# CLINT1 (Clathrin interactor 1) in Sus scrofa

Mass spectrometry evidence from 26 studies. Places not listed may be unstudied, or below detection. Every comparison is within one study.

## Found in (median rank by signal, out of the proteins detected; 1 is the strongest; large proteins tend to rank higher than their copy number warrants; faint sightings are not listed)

  duodenum	#430 of 3500 (1 study)
  endometrium	#590 of 5100 (1 study)
  pancreatic ductal organoids	#1000 of 8300 (1 study)
  jejunum	#650 of 3500 (1 study)
  cecum	#690 of 3500 (1 study)
  anterior pituitary cells	#930 of 6400 (1 study)
  ileum	#700 of 3300 (1 study)
  kidney	#740 of 3300 (1 study)
  liver	#1000 of 5600 (1 study)
  pituitary gland	#1200 of 6400 (1 study)
  lung	#860 of 2800 (2 studies, 580 to 1100)
  proximal colon	#1000 of 3500 (1 study)
  heart left ventricle	#1100 of 3500 (1 study)
  pancreas	#1500 of 6500 (2 studies, 1300 to 1700)
  lung lower lobe	#1100 of 3200 (1 study)
  distal colon	#1200 of 3200 (1 study)
  lung	#1400 of 4200 (2 studies, 960 to 1800)
  stomach pylorus	#1200 of 3000 (1 study)
  left ventricle	#1500 of 5000 (1 study)
  left atrium	#1600 of 5200 (1 study)
  lung upper lobe	#1200 of 2900 (1 study)
  jejunum (Sus scrofa domesticus with Porcine epidemic diarrhea virus)	#800 of 1300 (1 study)
  peripheral blood mononuclear cells	#1200 of 2800 (1 study)
  right atrium	#1600 of 5200 (1 study)
  glomerulus	#870 of 1400 (1 study)
  right ventricle	#1700 of 5000 (1 study)
  jejunum	#890 of 1300 (1 study)
  granulosa cells	#1500 of 3700 (2 studies, 1400 to 1600)
  airway leukocytes	#1200 of 2400 (1 study)
  cerebral cortex	#2000 of 4600 (1 study)
  IPEC-J2 cells (Sus scrofa with Salmonella enterica)	#1400 of 2100 (1 study)
  IPEC-J2 cells	#1400 of 2000 (1 study)
  longissimus dorsi muscle	#2300 of 5100 (1 study)
  caudate nucleus	#2300 of 5100 (1 study)
  skeletal muscle	#1900 of 3000 (1 study)

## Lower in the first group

  antioxidant supplementation vs none, both on mycotoxin-contaminated diet, in cytosolic fraction of kidney from weaned piglets: 1.7× (n=4)